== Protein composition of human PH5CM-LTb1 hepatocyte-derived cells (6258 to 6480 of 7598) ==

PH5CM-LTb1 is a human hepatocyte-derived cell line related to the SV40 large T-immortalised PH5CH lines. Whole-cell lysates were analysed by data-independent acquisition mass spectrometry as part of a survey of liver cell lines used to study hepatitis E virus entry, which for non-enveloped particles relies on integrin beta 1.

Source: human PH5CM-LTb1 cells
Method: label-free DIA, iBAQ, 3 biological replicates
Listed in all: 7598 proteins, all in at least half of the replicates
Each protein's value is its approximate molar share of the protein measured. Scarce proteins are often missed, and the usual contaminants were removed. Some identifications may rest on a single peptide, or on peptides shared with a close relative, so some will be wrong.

ALS2, Alsin [Q96Q42] [1.1 ppm]
TIMM17A, Mitochondrial import inner membrane translocase subunit Tim17-A [Q99595] [1.1 ppm]
NEK6, Serine/threonine-protein kinase Nek6 [Q9HC98] [1.1 ppm]
ZFHX3, Zinc finger homeobox protein 3 [Q15911] [1.1 ppm]
FBXW9, F-box/WD repeat-containing protein 9 [Q5XUX1] [1.1 ppm]
NSUN6, tRNA (cytosine(72)-C(5))-methyltransferase NSUN6 [Q8TEA1] [1.1 ppm]
HUS1, Checkpoint protein HUS1 [O60921] [1.1 ppm]
ATP13A3, Polyamine-transporting ATPase 13A3 [Q9H7F0] [1.1 ppm]
FIZ1, Flt3-interacting zinc finger protein 1 [Q96SL8] [1.1 ppm]
PDP2, [Pyruvate dehydrogenase [acetyl-transferring]]-phosphatase 2, mitochondrial [Q9P2J9] [1.1 ppm]
MFSD1, Lysosomal dipeptide transporter MFSD1 [Q9H3U5] [1.1 ppm]
PEX3, Peroxisomal biogenesis factor 3 [P56589] [1.1 ppm]
ATP11C, Phospholipid-transporting ATPase IG [Q8NB49] [1.1 ppm]
MCRIP1, Mapk-regulated corepressor-interacting protein 1 [C9JLW8] [1.1 ppm]
USP40, Ubiquitin carboxyl-terminal hydrolase 40 [Q9NVE5] [1.1 ppm]
LPIN2, Phosphatidate phosphatase LPIN2 [Q92539] [1.1 ppm]
HERPUD1, Homocysteine-responsive endoplasmic reticulum-resident ubiquitin-like domain member 1 protein [Q15011] [1.1 ppm]
AMMECR1L, AMMECR1-like protein [Q6DCA0] [1.1 ppm]
CCNL1, Cyclin-L1 [Q9UK58] [1.1 ppm]
VARS2, Valine--tRNA ligase, mitochondrial [Q5ST30] [1.1 ppm]
POC5, Centrosomal protein POC5 [Q8NA72] [1.1 ppm]
MANBAL, Protein MANBAL [Q9NQG1] [1.1 ppm]
NCOA4, Nuclear receptor coactivator 4 [Q13772] [1.1 ppm]
TUT4, Terminal uridylyltransferase 4 [Q5TAX3] [1.1 ppm]
METTL21A, Protein N-lysine methyltransferase METTL21A [Q8WXB1] [1.1 ppm]
SLC25A30, Kidney mitochondrial carrier protein 1 [Q5SVS4] [1.1 ppm]
ZHX1, Zinc fingers and homeoboxes protein 1 [Q9UKY1] [1.1 ppm]
ATG4A, Cysteine protease ATG4A [Q8WYN0] [1.1 ppm]
GRK6, G protein-coupled receptor kinase 6 [P43250] [1.1 ppm]
SCFD2, Sec1 family domain-containing protein 2 [Q8WU76] [1.1 ppm]
CRADD, Death domain-containing protein CRADD [P78560] [1.1 ppm]
MYO19, Unconventional myosin-XIX [Q96H55] [1.1 ppm]
ELK3, ETS domain-containing protein Elk-3 [P41970] [1.1 ppm]
DPF3, Zinc finger protein DPF3 [Q92784] [1 ppm]
CHN1, N-chimaerin [P15882] [1 ppm]
IFT172, Intraflagellar transport protein 172 homolog [Q9UG01] [1 ppm]
CENPO, Centromere protein O [Q9BU64] [1 ppm]
USP37, Ubiquitin carboxyl-terminal hydrolase 37 [Q86T82] [1 ppm]
PPP1R13B, Apoptosis-stimulating of p53 protein 1 [Q96KQ4] [1 ppm]
GPR39, G-protein coupled receptor 39 [O43194] [1 ppm]
B3GALT6, Beta-1,3-galactosyltransferase 6 [Q96L58] [1 ppm]
USP54, Ubiquitin carboxyl-terminal hydrolase 54 [Q70EL1] [1 ppm]
ATG2B, Autophagy-related protein 2 homolog B [Q96BY7] [1 ppm]
PPP1R9A, Neurabin-1 [Q9ULJ8] [1 ppm]
CD163L1, Scavenger receptor cysteine-rich type 1 protein M160 [Q9NR16] [1 ppm]
UIMC1, BRCA1-A complex subunit RAP80 [Q96RL1] [1 ppm]
GRAMD1A, Protein Aster-A [Q96CP6] [1 ppm]
CNNM4, Metal transporter CNNM4 [Q6P4Q7] [1 ppm]
GBP5, Guanylate-binding protein 5 [Q96PP8] [1 ppm]
PTPRD, Receptor-type tyrosine-protein phosphatase delta [P23468] [1 ppm]
LPIN3, Phosphatidate phosphatase LPIN3 [Q9BQK8] [1 ppm]
MITF, Microphthalmia-associated transcription factor [O75030] [1 ppm]
HPS3, BLOC-2 complex member HPS3 [Q969F9] [1 ppm]
SCYL3, Protein-associating with the carboxyl-terminal domain of ezrin [Q8IZE3] [1 ppm]
RUNX1, Runt-related transcription factor 1 [Q01196] [1 ppm]
MELTF, Melanotransferrin [P08582] [1 ppm]
ACAD11, Acyl-CoA dehydrogenase family member 11 [Q709F0] [1 ppm]
ARHGAP19, Rho GTPase-activating protein 19 [Q14CB8] [1 ppm]
SETMAR, Histone-lysine N-methyltransferase SETMAR [Q53H47] [1 ppm]
IPO13, Importin-13 [O94829] [1 ppm]
ELF2, ETS-related transcription factor Elf-2 [Q15723] [1 ppm]
STXBP5, Syntaxin-binding protein 5 [Q5T5C0] [1 ppm]
RSAD1, Radical S-adenosyl methionine domain-containing protein 1, mitochondrial [Q9HA92] [1 ppm]
PLPP6, Polyisoprenoid diphosphate/phosphate phosphohydrolase PLPP6 [Q8IY26] [1 ppm]
FOXJ2, Forkhead box protein J2 [Q9P0K8] [1 ppm]
TLE4, Transducin-like enhancer protein 4 [Q04727] [1 ppm]
UBR3, E3 ubiquitin-protein ligase UBR3 [Q6ZT12] [1 ppm]
SLC37A4, Glucose-6-phosphate exchanger SLC37A4 [O43826] [1 ppm]
DCAKD, Dephospho-CoA kinase domain-containing protein [Q8WVC6] [1 ppm]
OPHN1, Oligophrenin-1 [O60890] [1 ppm]
NAB1, NGFI-A-binding protein 1 [Q13506] [1 ppm]
NID1, Nidogen-1 [P14543] [1 ppm]
CFI, Complement factor I [P05156] [1 ppm]
ZNF318, Zinc finger protein 318 [Q5VUA4] [1 ppm]
CORO2A, Coronin-2A [Q92828] [1 ppm]
TTC28, Tetratricopeptide repeat protein 28 [Q96AY4] [1 ppm]
HAO1, 2-Hydroxyacid oxidase 1 [Q9UJM8] [1 ppm]
SAMD4A, Protein Smaug homolog 1 [Q9UPU9] [1 ppm]
AGA, N(4)-(beta-N-acetylglucosaminyl)-L-asparaginase [P20933] [1 ppm]
SLIT1, Slit homolog 1 protein [O75093] [1 ppm]
CMTM4, CKLF-like MARVEL transmembrane domain-containing protein 4 [Q8IZR5] [1 ppm]
TTF1, Transcription termination factor 1 [Q15361] [1 ppm]
SETDB2, Histone-lysine N-methyltransferase SETDB2 [Q96T68] [1 ppm]
CMTM3, CKLF-like MARVEL transmembrane domain-containing protein 3 [Q96MX0] [1 ppm]
MACIR, Macrophage immunometabolism regulator [Q96GV9] [1 ppm]
TAF10, Transcription initiation factor TFIID subunit 10 [Q12962] [1 ppm]
PABIR2, PABIR family member 2 [Q7Z309] [1 ppm]
NLRP7, NACHT, LRR and PYD domains-containing protein 7 [Q8WX94] [1 ppm]
FUT11, GDP-fucose protein O-fucosyltransferase 4 [Q495W5] [1 ppm]
ATAD5, ATPase family AAA domain-containing protein 5 [Q96QE3] [1 ppm]
ZFYVE27, Protrudin [Q5T4F4] [0.99 ppm]
ETV6, Transcription factor ETV6 [P41212] [0.99 ppm]
DIP2A, Disco-interacting protein 2 homolog A [Q14689] [0.99 ppm]
CFAP410, Cilia- and flagella-associated protein 410 [O43822] [0.99 ppm]
ATXN1L, Ataxin-1-like [P0C7T5] [0.99 ppm]
GAS2L3, GAS2-like protein 3 [Q86XJ1] [0.99 ppm]
CD40, Tumor necrosis factor receptor superfamily member 5 [P25942] [0.99 ppm]
SV2A, Synaptic vesicle glycoprotein 2A [Q7L0J3] [0.99 ppm]
ZBTB21, Zinc finger and BTB domain-containing protein 21 [Q9ULJ3] [0.99 ppm]
DMAC2L, ATP synthase subunit s, mitochondrial [Q99766] [0.98 ppm]
EXO1, Exonuclease 1 [Q9UQ84] [0.98 ppm]
LRP10, Low-density lipoprotein receptor-related protein 10 [Q7Z4F1] [0.98 ppm]
NEK3, Serine/threonine-protein kinase Nek3 [P51956] [0.98 ppm]
SIPA1L3, Signal-induced proliferation-associated 1-like protein 3 [O60292] [0.98 ppm]
NAGLU, Alpha-N-acetylglucosaminidase [P54802] [0.98 ppm]
EFHD1, EF-hand domain-containing protein D1 [Q9BUP0] [0.98 ppm]
EEPD1, Endonuclease/exonuclease/phosphatase family domain-containing protein 1 [Q7L9B9] [0.97 ppm]
RHOD, Rho-related GTP-binding protein RhoD [O00212] [0.97 ppm]
MED8, Mediator of RNA polymerase II transcription subunit 8 [Q96G25] [0.97 ppm]
ZNF629, Zinc finger protein 629 [Q9UEG4] [0.97 ppm]
WDR83, WD repeat domain-containing protein 83 [Q9BRX9] [0.97 ppm]
PHAF1, Phagosome assembly factor 1 [Q9BSU1] [0.97 ppm]
NOVA2, RNA-binding protein Nova-2 [Q9UNW9] [0.97 ppm]
CFAP97, Cilia- and flagella-associated protein 97 [Q9P2B7] [0.97 ppm]
DGAT1, Diacylglycerol O-acyltransferase 1 [O75907] [0.97 ppm]
TMEM131, Transmembrane protein 131 [Q92545] [0.96 ppm]
MED13, Mediator of RNA polymerase II transcription subunit 13 [Q9UHV7] [0.96 ppm]
TULP3, Tubby-related protein 3 [O75386] [0.96 ppm]
PLPP3, Phospholipid phosphatase 3 [O14495] [0.96 ppm]
LDLRAP1, Low density lipoprotein receptor adapter protein 1 [Q5SW96] [0.96 ppm]
ARHGAP45, Rho GTPase-activating protein 45 [Q92619] [0.95 ppm]
HGSNAT, Heparan-alpha-glucosaminide N-acetyltransferase [Q68CP4] [0.95 ppm]
ATR, Serine/threonine-protein kinase ATR [Q13535] [0.95 ppm]
HIRA, Protein HIRA [P54198] [0.95 ppm]
P3H3, Prolyl 3-hydroxylase 3 [Q8IVL6] [0.95 ppm]
MXRA7, Matrix-remodeling-associated protein 7 [P84157] [0.95 ppm]
ILRUN, Protein ILRUN [Q9H6K1] [0.95 ppm]
CSNK1G1, Casein kinase I isoform gamma-1 [Q9HCP0] [0.95 ppm]
ACSS1, Acetyl-coenzyme A synthetase 2-like, mitochondrial [Q9NUB1] [0.94 ppm]
ACD, Adrenocortical dysplasia protein homolog [Q96AP0] [0.94 ppm]
KLHL18, Kelch-like protein 18 [O94889] [0.94 ppm]
FGFR1OP2, FGFR1 oncogene partner 2 [Q9NVK5] [0.94 ppm]
MAN1B1, Endoplasmic reticulum mannosyl-oligosaccharide 1,2-alpha-mannosidase [Q9UKM7] [0.94 ppm]
TUBGCP6, Gamma-tubulin complex component 6 [Q96RT7] [0.94 ppm]
CTCF, Transcriptional repressor CTCF [P49711] [0.94 ppm]
DHDDS, Dehydrodolichyl diphosphate synthase complex subunit DHDDS [Q86SQ9] [0.94 ppm]
KMT5C, Histone-lysine N-methyltransferase KMT5C [Q86Y97] [0.94 ppm]
LIMCH1, LIM and calponin homology domains-containing protein 1 [Q9UPQ0] [0.93 ppm]
CAMKMT, Calmodulin-lysine N-methyltransferase [Q7Z624] [0.93 ppm]
LCAT, Phosphatidylcholine-sterol acyltransferase [P04180] [0.93 ppm]
BLTP3B, Bridge-like lipid transfer protein family member 3B [A0JNW5] [0.93 ppm]
CSGALNACT1, Chondroitin sulfate N-acetylgalactosaminyltransferase 1 [Q8TDX6] [0.93 ppm]
CMIP, C-Maf-inducing protein [Q8IY22] [0.93 ppm]
WDCP, WD repeat and coiled-coil-containing protein [Q9H6R7] [0.93 ppm]
RECQL5, ATP-dependent DNA helicase Q5 [O94762] [0.93 ppm]
HERC2, E3 ubiquitin-protein ligase HERC2 [O95714] [0.93 ppm]
BCL2L2, Bcl-2-like protein 2 [Q92843] [0.93 ppm]
ZNF316, Zinc finger protein 316 [A6NFI3] [0.93 ppm]
PEX1, Peroxisomal ATPase PEX1 [O43933] [0.92 ppm]
DENND3, DENN domain-containing protein 3 [A2RUS2] [0.92 ppm]
MMP15, Matrix metalloproteinase-15 [P51511] [0.92 ppm]
ZNF292, Zinc finger protein 292 [O60281] [0.92 ppm]
VCPKMT, Protein N-lysine methyltransferase METTL21D [Q9H867] [0.92 ppm]
HLA-E, HLA class I histocompatibility antigen, alpha chain E [P13747] [0.92 ppm]
RABGAP1L, Rab GTPase-activating protein 1-like [Q5R372] [0.92 ppm]
UNC13B, Protein unc-13 homolog B [O14795] [0.92 ppm]
ALG11, GDP-Man:Man(3)GlcNAc(2)-PP-Dol alpha-1,2-mannosyltransferase [Q2TAA5] [0.92 ppm]
PARP9, Protein mono-ADP-ribosyltransferase PARP9 [Q8IXQ6] [0.92 ppm]
ERICH5, Glutamate-rich protein 5 [Q6P6B1] [0.92 ppm]
OFD1, Centriole and centriolar satellite protein OFD1 [O75665] [0.92 ppm]
ZNF592, Zinc finger protein 592 [Q92610] [0.92 ppm]
GPAT3, Glycerol-3-phosphate acyltransferase 3 [Q53EU6] [0.91 ppm]
EPM2A, Laforin, isoform 9 [B3EWF7] [0.91 ppm]
UBOX5, RING finger protein 37 [O94941] [0.91 ppm]
FLT1, Vascular endothelial growth factor receptor 1 [P17948] [0.91 ppm]
CDR2L, Cerebellar degeneration-related protein 2-like [Q86X02] [0.91 ppm]
STK35, Serine/threonine-protein kinase 35 [Q8TDR2] [0.91 ppm]
TEAD4, Transcriptional enhancer factor TEF-3 [Q15561] [0.91 ppm]
NFXL1, NF-X1-type zinc finger protein NFXL1 [Q6ZNB6] [0.91 ppm]
YEATS2, YEATS domain-containing protein 2 [Q9ULM3] [0.91 ppm]
CBX4, E3 SUMO-protein ligase CBX4 [O00257] [0.91 ppm]
FOXP1, Forkhead box protein P1 [Q9H334] [0.9 ppm]
TSTD1, Thiosulfate:glutathione sulfurtransferase [Q8NFU3] [0.9 ppm]
CHD7, Chromodomain-helicase-DNA-binding protein 7 [Q9P2D1] [0.9 ppm]
RAB3IL1, Guanine nucleotide exchange factor for Rab-3A [Q8TBN0] [0.9 ppm]
SLC12A9, Solute carrier family 12 member 9 [Q9BXP2] [0.9 ppm]
TOMM5, Mitochondrial import receptor subunit TOM5 homolog [Q8N4H5] [0.9 ppm]
DAB2IP, Disabled homolog 2-interacting protein [Q5VWQ8] [0.9 ppm]
AMIGO2, Amphoterin-induced protein 2 [Q86SJ2] [0.9 ppm]
SH3BP5L, SH3 domain-binding protein 5-like [Q7L8J4] [0.9 ppm]
PCYOX1L, Prenylcysteine oxidase 1-like [Q8NBM8] [0.9 ppm]
CCM2, Cerebral cavernous malformations 2 protein [Q9BSQ5] [0.9 ppm]
FOXP4, Forkhead box protein P4 [Q8IVH2] [0.9 ppm]
SLC38A10, Solute carrier family 38 member 10 [Q9HBR0] [0.9 ppm]
TNFRSF10A, Tumor necrosis factor receptor superfamily member 10A [O00220] [0.89 ppm]
YAF2, YY1-associated factor 2 [Q8IY57] [0.89 ppm]
MED7, Mediator of RNA polymerase II transcription subunit 7 [O43513] [0.89 ppm]
ARSB, Arylsulfatase B [P15848] [0.89 ppm]
HELZ, Probable helicase with zinc finger domain [P42694] [0.89 ppm]
UBR1, E3 ubiquitin-protein ligase UBR1 [Q8IWV7] [0.89 ppm]
IFI16, Gamma-interferon-inducible protein 16 [Q16666] [0.89 ppm]
CDH1, Cadherin-1 [P12830] [0.89 ppm]
FILIP1, Filamin-A-interacting protein 1 [Q7Z7B0] [0.89 ppm]
SYNE2, Nesprin-2 [Q8WXH0] [0.89 ppm]
KAT6A, Histone acetyltransferase KAT6A [Q92794] [0.88 ppm]
BNIP3L, BCL2/adenovirus E1B 19 kDa protein-interacting protein 3-like [O60238] [0.88 ppm]
PEX16, Peroxisomal membrane protein PEX16 [Q9Y5Y5] [0.88 ppm]
DNMT3A, DNA (cytosine-5)-methyltransferase 3A [Q9Y6K1] [0.88 ppm]
ZZEF1, Zinc finger ZZ-type and EF-hand domain-containing protein 1 [O43149] [0.88 ppm]
CENPI, Centromere protein I [Q92674] [0.87 ppm]
MERTK, Tyrosine-protein kinase Mer [Q12866] [0.87 ppm]
FAM120B, Constitutive coactivator of peroxisome proliferator-activated receptor gamma [Q96EK7] [0.87 ppm]
FASTKD1, FAST kinase domain-containing protein 1, mitochondrial [Q53R41] [0.87 ppm]
COL6A5, Collagen alpha-5(VI) chain [A8TX70] [0.87 ppm]
SFXN5, Sideroflexin-5 [Q8TD22] [0.87 ppm]
BRPF1, Peregrin [P55201] [0.87 ppm]
ARNT, Aryl hydrocarbon receptor nuclear translocator [P27540] [0.87 ppm]
DENND2B, DENN domain-containing protein 2B [P78524] [0.87 ppm]
MLYCD, Malonyl-CoA decarboxylase, mitochondrial [O95822] [0.87 ppm]
EEF1AKMT2, EEF1A lysine methyltransferase 2 [Q5JPI9] [0.87 ppm]
PHF10, PHD finger protein 10 [Q8WUB8] [0.87 ppm]
SNAPC4, snRNA-activating protein complex subunit 4 [Q5SXM2] [0.86 ppm]
PXMP2, Peroxisomal membrane protein 2 [Q9NR77] [0.86 ppm]
MED26, Mediator of RNA polymerase II transcription subunit 26 [O95402] [0.86 ppm]
MYH14, Myosin-14 [Q7Z406] [0.86 ppm]
C2orf69, Mitochondrial protein C2orf69 [Q8N8R5] [0.86 ppm]
TINAGL1, Tubulointerstitial nephritis antigen-like [Q9GZM7] [0.86 ppm]
BLM, RecQ-like DNA helicase BLM [P54132] [0.86 ppm]
ARID5B, AT-rich interactive domain-containing protein 5B [Q14865] [0.86 ppm]
ITGB1BP2, Integrin beta-1-binding protein 2 [Q9UKP3] [0.86 ppm]
TERF1, Telomeric repeat-binding factor 1 [P54274] [0.85 ppm]
PLPP2, Phospholipid phosphatase 2 [O43688] [0.85 ppm]
LRIF1, Ligand-dependent nuclear receptor-interacting factor 1 [Q5T3J3] [0.85 ppm]